== Remdesivir plus ivermectin versus ivermectin alone in murine hepatitis virus-infected mouse H2.35 liver epithelial cells ==

H2.35 is a mouse liver epithelial line derived from BALB/c hepatocytes transformed with a temperature-sensitive SV40 large T antigen. Here the cells were infected with murine hepatitis virus strain A59, a mouse betacoronavirus used as a surrogate for SARS-CoV-2, and cultured for 24 h with either 6 µM ivermectin alone or 6 µM ivermectin combined with 0.3 µM remdesivir. Remdesivir is a nucleotide analogue that stalls the viral RNA-dependent RNA polymerase, and ivermectin is an antiparasitic drug with proposed host-directed antiviral effects. Comparing the two arms isolates what adding a low dose of remdesivir does on top of ivermectin.

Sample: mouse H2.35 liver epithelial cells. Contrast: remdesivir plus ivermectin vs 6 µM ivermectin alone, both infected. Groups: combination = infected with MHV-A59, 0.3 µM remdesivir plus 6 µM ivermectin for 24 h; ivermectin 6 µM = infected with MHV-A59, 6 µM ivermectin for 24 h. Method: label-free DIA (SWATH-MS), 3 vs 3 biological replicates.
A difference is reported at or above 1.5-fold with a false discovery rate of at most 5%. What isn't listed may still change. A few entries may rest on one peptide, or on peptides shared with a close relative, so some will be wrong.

Of 2940 proteins compared, 12 were higher and 4 lower in “combination” than in “ivermectin 6 µM”.

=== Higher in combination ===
- Pclaf, PCNA-associated factor | 8×, 3/3 agree
- Pdcd4, Programmed cell death protein 4 | 7.1×, 3/3 agree
- Cdkn1b, Cyclin-dependent kinase inhibitor 1B | 6.1×, 3/3 agree
- Col4a2, Collagen alpha-2(IV) chain | 5.7×, 3/3 agree
- Mrfap1, MORF4 family-associated protein 1 | 5.3×, 3/3 agree
- Limd1, LIM domain-containing protein 1 | 4×, 3/3 agree
- Aldh3b1, Aldehyde dehydrogenase family 3 member B1 | 3×, 3/3 agree
- Col6a1, Collagen alpha-1(VI) chain | 2.5×, 3/3 agree
- Lama5, Laminin subunit alpha-5 | 2×, 3/3 agree
- Pld3, 5'-3' exonuclease PLD3 | 2×, 3/3 agree
- H2-K1, H-2 class I histocompatibility antigen, K-D alpha chain | 1.9×, 3/3 agree
- Uhrf1, E3 ubiquitin-protein ligase UHRF1 | 1.7×, 3/3 agree

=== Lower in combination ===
- S, Spike glycoprotein from Murine coronavirus | 83×, 3/3 agree
- M, Membrane protein from Murine coronavirus | 53×, 3/3 agree
- N, Nucleoprotein from Murine coronavirus | 26×, 3/3 agree
- Mettl2, tRNA N(3)-cytidine methyltransferase METTL2 from Mus musculus | 3.8×, 3/3 agree

Spike, membrane protein and nucleoprotein of the virus fall sharply with the combination, in line with a strong block of viral replication. Several host proteins that rise, including Mrfap1, Lama5, Pld3 and the MHC class I chain H2-K1, are ones that infection itself lowers in these cells, so much of the host change probably reflects reduced infection rather than a direct drug action.